Title: Protein content of 50S ribosomal subunit fractions from wild-type Escherichia coli K-12 [1-288 of 865]

Wild-type Escherichia coli lysates, with the RNA degradosome attached to the inner membrane, were separated on sucrose gradients, and proteins were extracted from the fractions containing 50S large ribosomal subunits. Deoxycholate in the lysis buffer releases membrane-associated ribosomes.

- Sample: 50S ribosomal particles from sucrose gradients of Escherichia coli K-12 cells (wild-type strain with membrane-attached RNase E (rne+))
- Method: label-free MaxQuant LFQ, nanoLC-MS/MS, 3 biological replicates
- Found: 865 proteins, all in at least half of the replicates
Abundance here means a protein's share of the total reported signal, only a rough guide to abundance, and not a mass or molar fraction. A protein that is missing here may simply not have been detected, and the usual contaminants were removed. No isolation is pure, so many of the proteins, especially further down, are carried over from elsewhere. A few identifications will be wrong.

symbol,description,share (ppm),found_in,usual_location
rplE,Large ribosomal subunit protein uL5,67000,3/3,
rplB,Large ribosomal subunit protein uL2,52000,3/3,
aceF,Dihydrolipoyllysine-residue acetyltransferase component of pyruvate dehydrogenase complex,45000,3/3,
rplI,Large ribosomal subunit protein bL9,45000,3/3,
rplD,Large ribosomal subunit protein uL4,45000,3/3,
aceE,Pyruvate dehydrogenase E1 component,44000,3/3,
rplJ,Large ribosomal subunit protein uL10,41000,3/3,
rplA,Large ribosomal subunit protein uL1,40000,3/3,
rplV,Large ribosomal subunit protein uL22,40000,3/3,
rplF,Large ribosomal subunit protein uL6,37000,3/3,
rplM,Large ribosomal subunit protein uL13,32000,3/3,
rplC,Large ribosomal subunit protein uL3,29000,3/3,
rplO,Large ribosomal subunit protein uL15,23000,3/3,
rplN,Large ribosomal subunit protein uL14,23000,3/3,
lpdA,Dihydrolipoyl dehydrogenase,20000,3/3,cytoplasm and cell inner membrane
rplQ,Large ribosomal subunit protein bL17,20000,3/3,
rplX,Large ribosomal subunit protein uL24,19000,3/3,
rplP,Large ribosomal subunit protein uL16,18000,3/3,
rplL,Large ribosomal subunit protein bL12,18000,3/3,
rplK,Large ribosomal subunit protein uL11,18000,3/3,
rplU,Large ribosomal subunit protein bL21,17000,3/3,
rplT,Large ribosomal subunit protein bL20,17000,3/3,
rplS,Large ribosomal subunit protein bL19,16000,3/3,
rpsC,Small ribosomal subunit protein uS3,14000,3/3,
rpsA,Small ribosomal subunit protein bS1,13000,3/3,cytoplasm
rpmB,Large ribosomal subunit protein bL28,13000,3/3,
rpsD,Small ribosomal subunit protein uS4,11000,3/3,
rpsB,Small ribosomal subunit protein uS2,11000,3/3,
rplY,Large ribosomal subunit protein bL25,11000,3/3,
rpmD,Large ribosomal subunit protein uL30,9900,3/3,
rpsG,Small ribosomal subunit protein uS7,8900,3/3,
rplR,Large ribosomal subunit protein uL18,8800,3/3,
rpsE,Small ribosomal subunit protein uS5,8200,3/3,
atpA,ATP synthase subunit alpha,5800,3/3,cell inner membrane
rpmA,Large ribosomal subunit protein bL27,5700,3/3,
rpsJ,Small ribosomal subunit protein uS10,5200,3/3,
rpsM,Small ribosomal subunit protein uS13,5100,3/3,
atpD,ATP synthase subunit beta,5100,3/3,cell inner membrane
tufB/tufA,Elongation factor Tu 2,5000,3/3,cytoplasm and cell inner membrane
rplW,Large ribosomal subunit protein uL23,4700,3/3,
rpsI,Small ribosomal subunit protein uS9,4400,3/3,
rpsK,Small ribosomal subunit protein uS11,4100,3/3,
rpmG,Large ribosomal subunit protein bL33,3700,3/3,
rpoC,DNA-directed RNA polymerase subunit beta',3600,3/3,
groEL,Chaperonin GroEL,3400,3/3,cytoplasm
rpmE,Large ribosomal subunit protein bL31,3400,3/3,
rpsH,Small ribosomal subunit protein uS8,3000,3/3,
obgE,GTPase ObgE/CgtA,2400,3/3,cytoplasm
rsfS,Ribosomal silencing factor RsfS,2400,3/3,cytoplasm
rpsP,Small ribosomal subunit protein bS16,2400,3/3,
rpsF,Small ribosomal subunit protein bS6,2300,3/3,
rpsL,Small ribosomal subunit protein uS12,2300,3/3,
darP,Dual-action ribosomal maturation protein DarP,2100,3/3,cytoplasm
rpoB,DNA-directed RNA polymerase subunit beta,1900,3/3,
ppiD,Periplasmic chaperone PpiD,1700,3/3,cell inner membrane
adhE,Bifunctional aldehyde-alcohol dehydrogenase AdhE,1600,3/3,
rpsO,Small ribosomal subunit protein uS15,1500,3/3,
rpmH,Large ribosomal subunit protein bL34,1500,3/3,
rpmC,Large ribosomal subunit protein uL29,1400,3/3,
cydA,Cytochrome bd-I ubiquinol oxidase subunit 1,1300,3/3,cell inner membrane
fusA,Elongation factor G,1200,3/3,cytoplasm
rpoA,DNA-directed RNA polymerase subunit alpha,1200,3/3,
rpsN,Small ribosomal subunit protein uS14,1200,3/3,
rpsU,Small ribosomal subunit protein bS21,1200,3/3,
pnp,Polyribonucleotide nucleotidyltransferase,1100,3/3,cytoplasm
acrA,Multidrug efflux pump subunit AcrA,1100,3/3,cell inner membrane
prs,Ribose-phosphate pyrophosphokinase,1100,3/3,cytoplasm
atpF,ATP synthase subunit b,1100,3/3,cell inner membrane
ftsH,ATP-dependent zinc metalloprotease FtsH,1100,3/3,cell inner membrane
yidC,Membrane protein insertase YidC,1100,3/3,cell inner membrane
atpG,ATP synthase gamma chain,1000,3/3,cell inner membrane
dacA,D-alanyl-D-alanine carboxypeptidase DacA,980,3/3,cell inner membrane
rpmF,Large ribosomal subunit protein bL32,970,3/3,
lipA,Lipoyl synthase,960,3/3,cytoplasm
gapA,Glyceraldehyde-3-phosphate dehydrogenase A,930,3/3,cytoplasm
jayE,Putative protein JayE,920,3/3,
eno,Enolase,920,3/3,cytoplasm and cytoskeleton
fdoG,Formate dehydrogenase-O major subunit,890,3/3,periplasm
tig,Trigger factor,890,3/3,cytoplasm
rpsR,Small ribosomal subunit protein bS18,840,3/3,
gadB,Glutamate decarboxylase beta,800,3/3,cytoplasm and membrane
blc,Outer membrane lipoprotein Blc,780,3/3,cell outer membrane
ydgA,Protein YdgA,750,3/3,cell inner membrane
pal,Peptidoglycan-associated lipoprotein,710,3/3,cell outer membrane
dnaK,Chaperone protein DnaK,670,3/3,cytoplasm and cell inner membrane
yhbY,RNA-binding protein YhbY,660,3/3,cytoplasm
yibN,Uncharacterized protein YibN,640,3/3,
aceA,Isocitrate lyase,630,3/3,
ptsG,PTS system glucose-specific EIICB component,620,3/3,cell inner membrane
rpsS,Small ribosomal subunit protein uS19,620,3/3,
rpsT,Small ribosomal subunit protein bS20,570,3/3,
ndh,Type II NADH:quinone oxidoreductase,570,3/3,cell inner membrane
infC,Translation initiation factor IF-3,570,3/3,cytoplasm
mlaD,Intermembrane phospholipid transport system binding protein MlaD,570,3/3,cell inner membrane
cyoA,Cytochrome bo(3) ubiquinol oxidase subunit 2,530,3/3,cell inner membrane
sdhA,Succinate dehydrogenase flavoprotein subunit,520,3/3,cell inner membrane
tsf,Elongation factor Ts,500,3/3,cytoplasm
yiaF,Uncharacterized protein YiaF,500,3/3,
clpB,Chaperone protein ClpB,500,3/3,cytoplasm
sdaC,Serine transporter SdaC,490,3/3,cell inner membrane
damX,Cell division protein DamX,490,3/3,cell inner membrane
rne,Ribonuclease E,490,3/3,cytoplasm and cell inner membrane
metQ,D-methionine-binding lipoprotein MetQ,470,3/3,cell membrane
rpsQ,Small ribosomal subunit protein uS17,460,3/3,
gadC,Glutamate/gamma-aminobutyrate antiporter,460,3/3,cell inner membrane
pgk,Phosphoglycerate kinase,450,3/3,cytoplasm
zapG,Z-ring associated protein G,440,3/3,cell inner membrane
yajC,Sec translocon accessory complex subunit YajC,430,3/3,cell inner membrane
rpmI,Large ribosomal subunit protein bL35,430,3/3,
hflK,Modulator of FtsH protease HflK,420,3/3,cell inner membrane
infB,Translation initiation factor IF-2,410,3/3,cytoplasm
osmE,Osmotically-inducible putative lipoprotein OsmE,410,3/3,cell inner membrane
secD,Protein translocase subunit SecD,400,3/3,cell inner membrane
yfgM,Ancillary SecYEG translocon subunit,390,3/3,cell inner membrane
cyoB,Cytochrome bo(3) ubiquinol oxidase subunit 1,370,3/3,cell inner membrane
yajG,Uncharacterized lipoprotein YajG,360,3/3,cell membrane
ackA,Acetate kinase,330,3/3,cytoplasm
gnd,"6-phosphogluconate dehydrogenase, decarboxylating",330,3/3,
hflC,Modulator of FtsH protease HflC,330,3/3,cell inner membrane
atpH,ATP synthase subunit delta,320,3/3,cell inner membrane
bamA,Outer membrane protein assembly factor BamA,310,3/3,cell outer membrane
pta,Phosphate acetyltransferase,300,3/3,cytoplasm
dcrB,Inner membrane lipoprotein DcrB,290,3/3,cell membrane
rluB,Ribosomal large subunit pseudouridine synthase B,290,3/3,
truB,tRNA pseudouridine synthase B,290,3/3,
mscS,Small-conductance mechanosensitive channel,270,3/3,cell inner membrane
ahpC,Alkyl hydroperoxide reductase C,270,3/3,cytoplasm
elaB,Protein ElaB,270,3/3,cell inner membrane
srmB,ATP-dependent RNA helicase SrmB,270,3/3,cytoplasm
lon,Lon protease,260,3/3,cytoplasm
glnA,Glutamine synthetase,260,3/3,cytoplasm
wzzB,Chain length determinant protein,260,3/3,cell inner membrane
lpoA,Penicillin-binding protein activator LpoA,260,3/3,cell outer membrane
mgtA,"Magnesium-transporting ATPase, P-type 1",250,3/3,cell inner membrane
pykF,Pyruvate kinase I,250,3/3,
ybhC,Putative acyl-CoA thioester hydrolase YbhC,250,3/3,cell outer membrane
atpE,ATP synthase subunit c,250,3/3,cell inner membrane
yggL,Uncharacterized protein YggL,240,3/3,
potA,Spermidine/putrescine import ATP-binding protein PotA,240,3/3,cell inner membrane
manX,PTS system mannose-specific EIIAB component,240,3/3,cytoplasm and cell inner membrane
ybaY,Uncharacterized lipoprotein YbaY,240,3/3,cell membrane
typA,GTP-binding protein TypA/BipA,230,3/3,
accC,Biotin carboxylase,230,3/3,
talB,Transaldolase B,230,3/3,cytoplasm
tnaA,Tryptophanase,230,3/3,cytoplasm
exbB,Biopolymer transport protein ExbB,220,3/3,cell inner membrane
rapA,RNA polymerase-associated protein RapA,220,3/3,
pitA,Low-affinity inorganic phosphate transporter PitA,220,3/3,cell inner membrane
nuoF,NADH-quinone oxidoreductase subunit F,220,3/3,
rodZ,Cytoskeleton protein RodZ,210,3/3,cell inner membrane
mdoB,Phosphoglycerol transferase I,200,3/3,cell inner membrane
mukB,Chromosome partition protein MukB,200,3/3,cytoplasm and nucleoid
fbaA,Fructose-bisphosphate aldolase class 2,200,3/3,
fdoH,Formate dehydrogenase-O iron-sulfur subunit,190,3/3,cell membrane
ompA,Outer membrane protein A,190,3/3,cell outer membrane
bamB,Outer membrane protein assembly factor BamB,190,3/3,cell outer membrane
cydB,Cytochrome bd-I ubiquinol oxidase subunit 2,190,3/3,cell inner membrane
fis,DNA-binding protein Fis,190,3/3,cytoplasm and nucleoid
sdhB,Succinate dehydrogenase iron-sulfur subunit,180,3/3,cell inner membrane
secA,Protein translocase subunit SecA,180,3/3,cell inner membrane and cytoplasm
nusA,Transcription termination/antitermination protein NusA,180,3/3,cytoplasm
mdlB,Multidrug resistance-like ATP-binding protein MdlB,180,3/3,cell inner membrane
glyS,Glycine--tRNA ligase beta subunit,180,3/3,cytoplasm
psd,Phosphatidylserine decarboxylase proenzyme,170,3/3,cell membrane
hemX,Protein HemX,170,3/3,cell inner membrane
mlaF,Intermembrane phospholipid transport system ATP-binding protein MlaF,170,3/3,cell inner membrane
mreB,Cell shape-determining protein MreB,170,3/3,cytoplasm
ccmE,Cytochrome c-type biogenesis protein CcmE,170,3/3,cell inner membrane
gshB,Glutathione synthetase,170,3/3,
msbA,ATP-dependent lipid A-core flippase,170,3/3,cell inner membrane
pepD,Cytosol non-specific dipeptidase,170,3/3,
wbbI,"Beta-1,6-galactofuranosyltransferase WbbI",160,3/3,cytoplasm
rimM,Ribosome maturation factor RimM,160,3/3,cytoplasm
acrB,Multidrug efflux pump subunit AcrB,160,3/3,cell inner membrane
greA,Transcription elongation factor GreA,160,3/3,
pyrG,CTP synthase,160,3/3,cytoplasm
lepB,Signal peptidase I,160,3/3,cell inner membrane
ptsI,Phosphoenolpyruvate-protein phosphotransferase,160,3/3,cytoplasm
prfB,Peptide chain release factor RF2,160,3/3,cytoplasm
slp,Outer membrane protein Slp,160,3/3,cell outer membrane
yghJ,Putative lipoprotein AcfD homolog,150,3/3,cell inner membrane
leuS,Leucine--tRNA ligase,150,3/3,cytoplasm
lpp,Major outer membrane lipoprotein Lpp,150,3/3,cell outer membrane and secreted
emrA,Multidrug export protein EmrA,150,3/3,cell inner membrane
purA,Adenylosuccinate synthetase,150,3/3,cytoplasm
tolQ,Tol-Pal system protein TolQ,150,3/3,cell inner membrane
ydcL,Uncharacterized lipoprotein YdcL,150,3/3,cell membrane
tolB,Tol-Pal system protein TolB,150,3/3,periplasm
gcd,Quinoprotein glucose dehydrogenase,140,3/3,cell inner membrane
bamC,Outer membrane protein assembly factor BamC,140,3/3,cell outer membrane
gyrB,DNA gyrase subunit B,140,3/3,cytoplasm
rnr,Ribonuclease R,140,3/3,cytoplasm
proV,Glycine betaine/proline betaine transport system ATP-binding protein ProV,140,3/3,cell inner membrane
rho,Transcription termination factor Rho,140,3/3,
asnS,Asparagine--tRNA ligase,140,3/3,cytoplasm
prfA,Peptide chain release factor RF1,130,3/3,cytoplasm
rsmC,Ribosomal RNA small subunit methyltransferase C,130,3/3,cytoplasm
dolP,Outer membrane lipoprotein DolP,130,3/3,cell outer membrane
proP,Proline/betaine transporter,130,3/3,cell inner membrane
sohB,Probable protease SohB,130,3/3,cell inner membrane
gyrA,DNA gyrase subunit A,130,3/3,cytoplasm
ybeZ,PhoH-like protein,130,3/3,cytoplasm
lptB,Lipopolysaccharide export system ATP-binding protein LptB,130,3/3,cytoplasm and cell inner membrane
metN,Methionine import ATP-binding protein MetN,130,3/3,cell inner membrane
ileS,Isoleucine--tRNA ligase,130,3/3,cytoplasm
ettA,Energy-dependent translational throttle protein EttA,120,3/3,cytoplasm
pyrD,Dihydroorotate dehydrogenase (quinone),120,3/3,cell membrane
zipA,Cell division protein ZipA,120,3/3,cell inner membrane
rbfA,30S ribosome-binding factor,120,3/3,cytoplasm
cdh,CDP-diacylglycerol pyrophosphatase,120,3/3,cell inner membrane
iscS,Cysteine desulfurase IscS,120,3/3,cytoplasm
pheT,Phenylalanine--tRNA ligase beta subunit,120,3/3,cytoplasm
proQ,RNA chaperone ProQ,120,3/3,cytoplasm
fimA,"Type-1 fimbrial protein, A chain",110,3/3,fimbrium
mtlA,PTS system mannitol-specific EIICBA component,110,3/3,cell inner membrane
fruA,PTS system fructose-specific EIIB'BC component,110,3/3,cell inner membrane
glpD,Aerobic glycerol-3-phosphate dehydrogenase,110,3/3,cytoplasm
suhB,Nus factor SuhB,110,3/3,cytoplasm
glmS,Glutamine--fructose-6-phosphate aminotransferase [isomerizing],110,3/3,cytoplasm
recA,Protein RecA,110,3/3,cytoplasm
topA,DNA topoisomerase 1,110,3/3,
fabA,3-hydroxydecanoyl-[acyl-carrier-protein] dehydratase,110,3/3,cytoplasm
sucB,Dihydrolipoyllysine-residue succinyltransferase component of 2-oxoglutarate dehydrogenase complex,110,3/3,
valS,Valine--tRNA ligase,110,3/3,cytoplasm
dps,DNA protection during starvation protein,110,3/3,cytoplasm and nucleoid
fabD,Malonyl CoA-acyl carrier protein transacylase,100,3/3,
bamD,Outer membrane protein assembly factor BamD,100,3/3,cell outer membrane
yqjD,Uncharacterized protein YqjD,100,3/3,cell inner membrane
lysS,Lysine--tRNA ligase,100,3/3,cytoplasm
rlmN,Dual-specificity RNA methyltransferase RlmN,100,3/3,cytoplasm
gltX,Glutamate--tRNA ligase,100,3/3,cytoplasm
glnQ,Glutamine transport ATP-binding protein GlnQ,100,3/3,cell inner membrane
nrdA,Ribonucleoside-diphosphate reductase 1 subunit alpha,100,3/3,
hscA,Chaperone protein HscA,100,3/3,
aceB,Malate synthase A,99,3/3,cytoplasm
corA,Magnesium transport protein CorA,99,3/3,cell inner membrane
thrS,Threonine--tRNA ligase,98,3/3,cytoplasm
rpoD,RNA polymerase sigma factor RpoD,98,3/3,cytoplasm
narY,Respiratory nitrate reductase 2 beta chain,98,3/3,cell membrane
rluC,Ribosomal large subunit pseudouridine synthase C,97,3/3,
aspS,Aspartate--tRNA ligase,97,3/3,cytoplasm
mrcA,Penicillin-binding protein 1A,97,3/3,cell inner membrane
hfq,RNA-binding protein Hfq,96,3/3,cytoplasm
sodB,Superoxide dismutase [Fe],96,3/3,
ampH,D-alanyl-D-alanine-carboxypeptidase/endopeptidase AmpH,96,3/3,cell inner membrane
ycbZ,Putative Lon protease homolog,95,3/3,
tktA,Transketolase 1,95,3/3,
metG,Methionine--tRNA ligase,94,3/3,cytoplasm
sodA,Superoxide dismutase [Mn],93,3/3,
deoD,Purine nucleoside phosphorylase DeoD-type,93,3/3,
guaA,GMP synthase [glutamine-hydrolyzing],93,3/3,
proS,Proline--tRNA ligase,92,3/3,cytoplasm
hldD,ADP-L-glycero-D-manno-heptose-6-epimerase,92,3/3,
fabB,3-oxoacyl-[acyl-carrier-protein] synthase 1,91,3/3,cytoplasm
lepA,Elongation factor 4,91,3/3,cell inner membrane
bamE,Outer membrane protein assembly factor BamE,90,3/3,cell outer membrane
guaB,Inosine-5'-monophosphate dehydrogenase,90,3/3,
mdh,Malate dehydrogenase,89,3/3,
mpl,"UDP-N-acetylmuramate--L-alanyl-gamma-D-glutamyl-meso-2,6-diaminoheptandioate ligase",89,3/3,secreted
fabI,Enoyl-[acyl-carrier-protein] reductase [NADH] FabI,88,3/3,
copA,Copper-exporting P-type ATPase,88,2/3,cell inner membrane and cytoplasm
oppA,Periplasmic oligopeptide-binding protein OppA,87,3/3,periplasm
alaS,Alanine--tRNA ligase,86,3/3,cytoplasm
pstB,Phosphate import ATP-binding protein PstB,86,3/3,cell inner membrane
glpX,"Fructose-1,6-bisphosphatase 1 class 2",86,3/3,cytoplasm
fabF,3-oxoacyl-[acyl-carrier-protein] synthase 2,85,3/3,
htpX,Protease HtpX,85,3/3,cell inner membrane
ppa,Inorganic pyrophosphatase,82,3/3,cytoplasm
icd,Isocitrate dehydrogenase [NADP],82,3/3,
tcyP,L-cystine transporter TcyP,81,3/3,cell inner membrane
tpx,Thiol peroxidase,81,3/3,periplasm and cytoplasm
pntB,NAD(P) transhydrogenase subunit beta,81,3/3,cell inner membrane
trmJ,tRNA (cytidine/uridine-2'-O-)-methyltransferase TrmJ,80,3/3,cytoplasm
dacC,D-alanyl-D-alanine carboxypeptidase DacC,80,3/3,cell inner membrane
clpX,ATP-dependent Clp protease ATP-binding subunit ClpX,79,3/3,
lpxT,Lipid A 1-diphosphate synthase,78,3/3,cell inner membrane
pntA,NAD(P) transhydrogenase subunit alpha,78,3/3,cell inner membrane
crr,PTS system glucose-specific EIIA component,77,3/3,cytoplasm
gpmA,"2,3-bisphosphoglycerate-dependent phosphoglycerate mutase",77,3/3,
manZ,PTS system mannose-specific EIID component,76,3/3,cell inner membrane
hpf,Ribosome hibernation promoting factor,76,3/3,
grpE,Protein GrpE,75,3/3,cytoplasm
rhlB,ATP-dependent RNA helicase RhlB,74,3/3,cytoplasm
tolR,Tol-Pal system protein TolR,71,3/3,cell inner membrane
pssA,CDP-diacylglycerol--serine O-phosphatidyltransferase PssA,71,3/3,cytoplasm and cell inner membrane
pflB,Formate acetyltransferase 1,71,3/3,cytoplasm
nlpD,Murein hydrolase activator NlpD,71,3/3,cell inner membrane
tmaR,Pole-localizer protein TmaR,71,3/3,cytoplasm

Large-subunit proteins such as uL5, uL2, bL9 and uL4 dominate, with the 50S-associated GTPase ObgE and the silencing factor RsfS also present. The pyruvate dehydrogenase complex (AceE, AceF, LpdA) is prominent because this very large enzyme complex co-sediments in the same region of the gradient.